== ATP1B1, Sodium/potassium-transporting ATPase subunit beta-1, Homo sapiens (entries 1 to 288 of 1154) ==

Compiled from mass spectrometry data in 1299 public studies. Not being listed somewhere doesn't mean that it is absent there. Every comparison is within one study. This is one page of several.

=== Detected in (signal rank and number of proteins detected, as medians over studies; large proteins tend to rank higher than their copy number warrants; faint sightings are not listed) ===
temporal cortex — rank 16 of 4800 (2 studies, 13 to 18)
NCI-H660 cells — rank 43 of 9500 (1 study)
parietal cortex — rank 28 of 3700 (1 study)
brainstem — rank 33 of 4000 (1 study)
substantia nigra — rank 32 of 3200 (4 studies, 14 to 99)
occipital cortex — rank 35 of 3800 (1 study)
CA1 region of hippocampus — rank 42 of 5300 (1 study)
intestinal organoid monolayers (Homo sapiens with microbial community) — rank 50 of 6300 (1 study)
brain — rank 40 of 3800 (7 studies, 27 to 210)
entorhinal cortex — rank 49 of 4800 (1 study)
perirhinal cortex — rank 53 of 4900 (1 study)
patient-derived tumoroids — rank 69 of 6600 (1 study)
cerebral cortex — rank 60 of 4600 (6 studies, 34 to 500)
temporal lobe — rank 56 of 3800 (1 study)
cerebellum — rank 57 of 3700 (5 studies, 48 to 320)
hippocampus — rank 62 of 4100 (4 studies, 38 to 100)
dentate gyrus — rank 70 of 4900 (1 study)
cerebellar cortex — rank 39 of 1500 (1 study)
sensorimotor cortex — rank 58 of 3200 (1 study)
motor cortex — rank 59 of 3000 (1 study)
middle temporal gyrus — rank 68 of 3200 (1 study)
frontal cortex — rank 72 of 3500 (6 studies, 46 to 230)
cardiac microtissue — rank 72 of 3300 (1 study)
white matter — rank 60 of 2000 (6 studies, 33 to 110)
dorsolateral prefrontal cortex — rank 74 of 2800 (1 study)
SW1463 cells — rank 130 of 8600 (1 study)
H441 cells — rank 130 of 7600 (3 studies, 110 to 1300)
cardiac organoids — rank 110 of 5200 (2 studies, 65 to 160)
brain parenchyma — rank 40 of 570 (1 study)
olfactory mucosa — rank 99 of 3300 (1 study)
Calu-3 cells — rank 150 of 7400 (2 studies, 140 to 160)
kidney cortex — rank 120 of 4600 (2 studies, 52 to 180)
induced hepatocytes — rank 140 of 5900 (1 study)
medulla oblongata — rank 100 of 2900 (1 study)
amygdala — rank 88 of 1700 (1 study)
colorectal adenoma — rank 150 of 5200 (2 studies, 150 to 160)
prostate cancer organoids — rank 180 of 7100 (1 study)
prefrontal cortex — rank 89 of 1600 (3 studies, 44 to 510)
premotor cortex — rank 140 of 3700 (1 study)
jejunal enterocytes — rank 180 of 6200 (1 study)
KM12C cells — rank 190 of 6800 (1 study)
liver metastasis — rank 200 of 7000 (1 study)
kidney tubulointerstitium — rank 200 of 6800 (1 study)
olfactory bulb — rank 130 of 3000 (2 studies, 100 to 160)
brain capillary — rank 51 of 390 (1 study)
KM12SM cells — rank 210 of 6700 (1 study)
jejunal mucosa — rank 220 of 6400 (1 study)
colon goblet cells — rank 230 of 6800 (1 study)
pheochromocytoma cells — rank 170 of 3600 (1 study)
Merkel cell carcinoma xenograft tumor (Homo sapiens with Mus musculus) — rank 300 of 11000 (1 study)
transplanted colon organoids — rank 200 of 4700 (1 study)
NUGC-4 cells — rank 140 of 2300 (1 study)
induced neurons — rank 240 of 5900 (5 studies, 140 to 1300)
KM12 cells — rank 240 of 5500 (2 studies, 65 to 400)
iPSC-derived dopaminergic neurons — rank 300 of 8800 (1 study)
iPSC-derived midbrain dopaminergic neurons — rank 270 of 6800 (2 studies, 120 to 420)
LS174T cells — rank 220 of 4700 (2 studies, 96 to 350)
ileum — rank 200 of 3500 (1 study)
LS180 cells — rank 350 of 11000 (1 study)
iPSC-derived cardioids — rank 230 of 4600 (1 study)
COR-L24 cells — rank 320 of 8500 (1 study)
Calu-3 cells (Homo sapiens with Severe acute respiratory syndrome coronavirus 2) — rank 300 of 7400 (4 studies, 140 to 1300)
spinal cord — rank 100 of 820 (1 study)
high-grade glioma — rank 210 of 3500 (2 studies, 160 to 270)
EGI-1 cells — rank 280 of 5800 (1 study)
ileal surface epithelium — rank 120 of 1100 (1 study)
exocrine pancreas — rank 290 of 5800 (2 studies, 290 to 300)
endometrial organoids — rank 130 of 1100 (1 study)
MKN45 cells — rank 200 of 2400 (1 study)
OE19 cells — rank 230 of 3200 (1 study)
paraganglioma — rank 240 of 3500 (1 study)
nasal epithelium ALI culture (Homo sapiens with Severe acute respiratory syndrome coronavirus 2) — rank 270 of 4300 (1 study)
Huh7 cells — rank 340 of 6900 (13 studies, middle half 300 to 550)
Purkinje cells — rank 240 of 3400 (1 study)
kidney tubules — rank 300 of 5000 (1 study)
bile duct — rank 230 of 2800 (2 studies, 130 to 320)
left ventricle — rank 310 of 5000 (5 studies, 270 to 490)
nasal epithelium ALI culture — rank 290 of 4300 (1 study)
iPSC-derived cardiomyocytes — rank 300 of 4600 (8 studies, middle half 280 to 570)
anterior lens capsule — rank 340 of 5500 (1 study)
retina — rank 290 of 4100 (2 studies, 180 to 410)
pancreatic tumor epithelium — rank 260 of 3200 (1 study)
enteroids — rank 370 of 6300 (1 study)
colon mucosa — rank 290 of 3700 (4 studies, 190 to 470)
skin tumor — rank 380 of 6500 (1 study)
iPSC-derived neurons — rank 400 of 6800 (6 studies, 100 to 1500)
UPMM2 cells — rank 270 of 3000 (1 study)
SU.86.86 cells — rank 440 of 7900 (1 study)
craniopharyngioma — rank 310 of 3600 (1 study)
HCC1937 cells — rank 330 of 4100 (1 study)
tubulointerstitium — rank 190 of 1300 (1 study)
heart — rank 280 of 2800 (5 studies, 240 to 680)
astrocytes (Homo sapiens with Human immunodeficiency virus 1 with Severe acute respiratory syndrome coronavirus 2) — rank 400 of 5600 (1 study)
IGROV1 cells — rank 380 of 5200 (1 study)
temporal artery — rank 340 of 4200 (1 study)
Huh7 cells (Homo sapiens with Dengue virus) — rank 230 of 1800 (1 study)
jejunal enteroids — rank 440 of 6700 (1 study)
kidney — rank 280 of 2700 (10 studies, middle half 140 to 400)
intestinal epithelial cell monolayers — rank 410 of 5500 (1 study)
UPMM3 cells — rank 320 of 3200 (1 study)
occipital artery — rank 360 of 4200 (1 study)
honeycomb cyst airway — rank 340 of 3500 (1 study)
midbrain organoids — rank 380 of 4400 (2 studies, 300 to 460)
TT cells — rank 530 of 8100 (1 study)
KM12L4a cells — rank 450 of 5600 (1 study)
gastric cancer cell lines — rank 530 of 7500 (1 study)
pancreatic cancer cells — rank 490 of 6300 (3 studies, 430 to 1500)
Huh7 cells (Homo sapiens with SARS coronavirus) — rank 500 of 6500 (1 study)
interventricular septum — rank 470 of 5400 (1 study)
trophectoderm-like cells — rank 590 of 8600 (1 study)
astrocytes (Homo sapiens with Severe acute respiratory syndrome coronavirus 2) — rank 480 of 5600 (1 study)
articular chondrocytes — rank 540 of 7200 (1 study)
soleus muscle — rank 440 of 4700 (2 studies, 210 to 660)
terminal ileum — rank 250 of 1500 (1 study)
CaOV3 cells — rank 470 of 5000 (1 study)
maternal-fetal contact region — rank 230 of 1200 (1 study)
retinal pigment epithelium — rank 560 of 7100 (1 study)
right atrial appendage — rank 420 of 3900 (1 study)
metastatic pancreatic ductal adenocarcinoma tumor — rank 560 of 7000 (1 study)
NUGC cells — rank 320 of 2200 (1 study)
right ventricle myocardium — rank 350 of 2600 (1 study)
prostate tumor orthograft (Homo sapiens with Mus musculus) — rank 370 of 3000 (1 study)
ascending colon — rank 320 of 2300 (1 study)
UMRC-2 cells — rank 340 of 2400 (1 study)
cortical organoids — rank 480 of 4800 (5 studies, 120 to 950)
colorectal tumor — rank 440 of 4000 (5 studies, 150 to 830)
NB1 cells — rank 630 of 8300 (2 studies, 600 to 660)
cerebral organoids — rank 530 of 5700 (8 studies, middle half 350 to 850)
stem cell-derived cardiomyocyte aggregates — rank 440 of 4000 (1 study)
trigeminal ganglion — rank 340 of 2300 (1 study)
liver spheroids — rank 430 of 3700 (2 studies, 350 to 520)
lung adenocarcinoma cells — rank 600 of 7100 (2 studies, 600 to 610)
Caco-2 cells — rank 480 of 4500 (7 studies, 130 to 1700)
GP2d cells — rank 570 of 6200 (1 study)
proximal tubular epithelial cells — rank 580 of 6400 (1 study)
HepAD38 cells — rank 480 of 4400 (1 study)
QH cells — rank 440 of 3500 (1 study)
Huh7 cells (Homo sapiens with Poliovirus) — rank 310 of 1800 (1 study)
SK-N-BE(2)-C cells — rank 510 of 4700 (1 study)
SK-BR-3 cells — rank 550 of 5600 (3 studies, 510 to 1100)
primary hepatocytes — rank 520 of 4900 (3 studies, 480 to 790)
low-grade serous ovarian carcinoma cell lines — rank 550 of 5500 (1 study)
HepG2 cells — rank 570 of 5800 (21 studies, middle half 470 to 740)
thoracic aorta — rank 630 of 6800 (1 study)
Ishikawa cells — rank 570 of 5400 (2 studies, 540 to 600)
thyroid gland — rank 500 of 4000 (3 studies, 360 to 600)
glomeruli — rank 490 of 3800 (2 studies, 220 to 760)
myocardium — rank 420 of 2800 (1 study)
skeletal muscle fibers — rank 360 of 2000 (7 studies, 300 to 1600)
iPSC-derived neural cells — rank 730 of 8300 (1 study)
duodenum — rank 290 of 1300 (2 studies, 240 to 340)
rectal cancer — rank 510 of 4000 (1 study)
SK-MEL-2 cells — rank 650 of 6600 (1 study)
iPSC-derived cortical neurons — rank 590 of 5500 (2 studies, 380 to 810)
colon — rank 540 of 4300 (8 studies, middle half 420 to 880)
colon organoids — rank 480 of 3300 (3 studies, 380 to 530)
Huh7 cells (Homo sapiens with MERS coronavirus) — rank 680 of 6900 (1 study)
cerebral arteries — rank 170 of 430 (1 study)
cortical neurons — rank 380 of 2200 (1 study)
prostate cancer cells — rank 760 of 8400 (2 studies, 360 to 1200)
Flp-In T-REx 293 cells — rank 770 of 8300 (1 study)
PeTa cells — rank 520 of 3700 (1 study)
adrenal gland — rank 680 of 6300 (3 studies, 330 to 780)
MDA-MB-415 cells — rank 550 of 4000 (1 study)
A431 cells — rank 680 of 6200 (4 studies, 410 to 2000)
DU145 cells — rank 690 of 6200 (2 studies, 680 to 700)
MFM223 and MDA-MB-231 cells — rank 730 of 6900 (1 study)
IMR-32 cells — rank 500 of 3200 (1 study)
HK-2 cells — rank 610 of 4600 (2 studies, 510 to 710)
medulloblastoma tumor — rank 820 of 8300 (1 study)
LS1034 cells — rank 800 of 7900 (1 study)
Caki-2 cells — rank 520 of 3300 (1 study)
subplate — rank 260 of 830 (1 study)
SNU-387 cells — rank 730 of 6300 (2 studies, 630 to 820)
JHOC-5 cells — rank 760 of 6900 (2 studies, 520 to 1000)
meningioma — rank 370 of 1600 (2 studies, 170 to 570)
aortic valve — rank 570 of 3800 (1 study)
Huh7 cells (Homo sapiens with Zika virus) — rank 400 of 1800 (1 study)
alveolar type 2 epithelial cells — rank 470 of 2600 (1 study)
C3A cells — rank 550 of 3400 (1 study)
heart left ventricle — rank 530 of 3100 (5 studies, 370 to 580)
MDA-MB-468 cells — rank 710 of 5600 (5 studies, 450 to 1200)
KCNR cells — rank 890 of 8700 (1 study)
microglia — rank 810 of 7200 (1 study)
pancreatic islets — rank 650 of 4700 (3 studies, 210 to 820)
MKL-1 cells (Homo sapiens with Merkel cell polyomavirus) — rank 600 of 3900 (1 study)
H1944 cells — rank 500 of 2700 (1 study)
neural stem cells — rank 910 of 8400 (2 studies, 580 to 1200)
right atrium — rank 720 of 5200 (2 studies, 610 to 830)
LPS141 cells — rank 820 of 6600 (1 study)
NCH82 cells — rank 520 of 2600 (1 study)
LNCaP cells — rank 720 of 5000 (8 studies, middle half 380 to 810)
proximal colon — rank 400 of 1600 (1 study)
adrenal medulla — rank 500 of 2400 (1 study)
medulloblastoma — rank 900 of 7700 (2 studies, 790 to 1000)
left atrium — rank 750 of 5300 (1 study)
iPSC-derived retinal pigment epithelium — rank 900 of 7600 (1 study)
left ventricle myocardium — rank 550 of 2700 (2 studies, 320 to 780)
hepatocytes — rank 630 of 3500 (7 studies, 580 to 740)
skeletal muscle — rank 490 of 2100 (17 studies, middle half 410 to 680)
OMM2.3 cells — rank 610 of 3300 (1 study)
SNU-C5 cells (Homo sapiens with Escherichia coli) — rank 1000 of 9100 (1 study)
ARPE-19 cells — rank 880 of 6600 (2 studies, 850 to 910)
glioblastoma — rank 620 of 3200 (7 studies, 56 to 1500)
distal colon — rank 430 of 1600 (1 study)
pancreatic duct-like organoids — rank 790 of 5200 (2 studies, 720 to 860)
small airway — rank 560 of 2600 (1 study)
small intestine epithelium — rank 330 of 890 (1 study)
differentiated neural progenitor cells — rank 860 of 5900 (1 study)
air-liquid interface bronchial epithelial cultures (Homo sapiens with Rhinovirus C) — rank 490 of 1900 (1 study)
AGS cells — rank 810 of 5300 (3 studies, 810 to 890)
SW1990 cells — rank 940 of 7000 (1 study)
CuFi-5 cells — rank 680 of 3700 (1 study)
pancreatic cancer cell lines — rank 670 of 3500 (1 study)
prostate — rank 770 of 4700 (2 studies, 170 to 1400)
OECM-1 cells — rank 920 of 6700 (1 study)
SNU-C5 cells — rank 1000 of 8000 (1 study)
lung airway cells — rank 440 of 1500 (1 study)
hepatocyte spheroids — rank 650 of 3200 (3 studies, 510 to 780)
OVSAHO cells — rank 820 of 5000 (1 study)
KURAMOCHI cells — rank 830 of 5100 (1 study)
nasal mucosa — rank 740 of 4000 (1 study)
pancreatic tumor — rank 840 of 5100 (4 studies, 680 to 1100)
MDA-MB-231 cells — rank 790 of 4500 (35 studies, middle half 620 to 1400)
hESC-derived organoids — rank 1000 of 7200 (1 study)
OV231 cells — rank 1000 of 7200 (1 study)
PSN1 cells — rank 1100 of 8900 (1 study)
cerebellar white matter — rank 350 of 890 (1 study)
left atrial appendage — rank 560 of 2200 (1 study)
HepaRG cells — rank 560 of 2200 (3 studies, 560 to 630)
LX-2 cells — rank 1000 of 7300 (2 studies, 540 to 1500)
hippocampal graft (Homo sapiens with Mus musculus) — rank 1100 of 7600 (1 study)
hepatic progenitor cells — rank 710 of 3400 (1 study)
muscle-tendon tissue — rank 670 of 3000 (1 study)
HMC3 cells — rank 1100 of 8100 (2 studies, 560 to 1600)
glioblastoma tumor — rank 690 of 3100 (1 study)
U-87 MG cells — rank 1100 of 7400 (3 studies, 460 to 3400)
meninges — rank 650 of 2800 (2 studies, 220 to 1100)
intrahepatic cholangiocarcinoma cell lines — rank 640 of 2700 (1 study)
neuroblastoma cells — rank 770 of 3800 (1 study)
PEO1 cells — rank 990 of 6300 (1 study)
Huh7 cells (Homo sapiens with Severe acute respiratory syndrome coronavirus 2) — rank 960 of 5900 (2 studies, 300 to 1600)
HGEK-16 gingival keratinocytes (Homo sapiens with Aggregatibacter actinomycetemcomitans) — rank 720 of 3300 (1 study)
liver — rank 860 of 4700 (20 studies, middle half 690 to 1100)
striatum — rank 370 of 840 (1 study)
SH-SY5Y cells — rank 1100 of 7300 (14 studies, middle half 850 to 1300)
A549 cells (Homo sapiens with Simian adenovirus Y25 with Severe acute respiratory syndrome coronavirus 2) — rank 1000 of 6400 (1 study)
RC-K8 cells — rank 1100 of 7800 (1 study)
iPSC-derived macrophages — rank 860 of 4500 (4 studies, 310 to 2000)
H226 cells — rank 720 of 3100 (1 study)
renal proximal tubular epithelial cells — rank 1100 of 7500 (1 study)
NCI-H2030 cells — rank 970 of 5600 (2 studies, 720 to 1200)
renal proximal tubular epithelial cells (Homo sapiens with BK polyomavirus) — rank 1100 of 7500 (1 study)
HT-29 cells — rank 1100 of 7100 (6 studies, 430 to 2100)
feces — rank 320 of 610 (1 study)
iPSC-derived astrocytes — rank 1100 of 6800 (4 studies, 600 to 2100)
NCM460 cells — rank 490 of 1300 (1 study)
pancreas — rank 800 of 3600 (6 studies, 62 to 1100)
ES-2 cells — rank 930 of 4800 (1 study)
293T cells (Homo sapiens with Severe acute respiratory syndrome coronavirus 2) — rank 1200 of 7600 (1 study)
Huh-7 Lunet cells — rank 700 of 2700 (1 study)
embryo — rank 470 of 1200 (1 study)
kidney organoids — rank 840 of 3800 (2 studies, 640 to 1100)
PNT1A cells — rank 990 of 5300 (1 study)
WaGa cells (Homo sapiens with Merkel cell polyomavirus) — rank 880 of 4200 (1 study)
A-498 cells — rank 1000 of 5300 (2 studies, 680 to 1300)
brain organoids (Homo sapiens with Oropouche virus) — rank 990 of 5200 (1 study)
ovarian carcinoma — rank 910 of 4400 (1 study)
epithelium overlying fibroblastic foci — rank 690 of 2500 (1 study)
iPSC-derived cardiac cells — rank 1100 of 6800 (1 study)
HGEK-16 gingival keratinocytes (Homo sapiens with Aggregatibacter aphrophilus) — rank 790 of 3300 (1 study)
telencephalic organoids — rank 1100 of 5900 (1 study)
N/TERT-1 keratinocytes — rank 1200 of 6900 (1 study)
liver sinusoidal endothelial cells — rank 1200 of 6800 (1 study)
glioma stem cells — rank 1200 of 7000 (3 studies, 1100 to 1400)
HEK293A cells — rank 920 of 4400 (1 study)
MKN cells — rank 660 of 2200 (1 study)
brain endothelial cells — rank 1300 of 8500 (1 study)
ERα-CALUX cells — rank 970 of 4700 (1 study)
SK-N-BE(2) cells — rank 1100 of 6600 (2 studies, 860 to 1400)
skin organoid epidermis — rank 1200 of 7100 (1 study)
RD cells — rank 1200 of 7700 (2 studies, 1100 to 1400)
HFE145 cells — rank 690 of 2400 (1 study)
HGEK-16 gingival keratinocytes — rank 790 of 3100 (1 study)
MCF7 and T47D cells — rank 1200 of 7400 (1 study)
choroid plexus organoids — rank 1100 of 6300 (1 study)
pancreatic stroma — rank 1100 of 5300 (1 study)
type 1 skeletal muscle fibers — rank 620 of 1900 (1 study)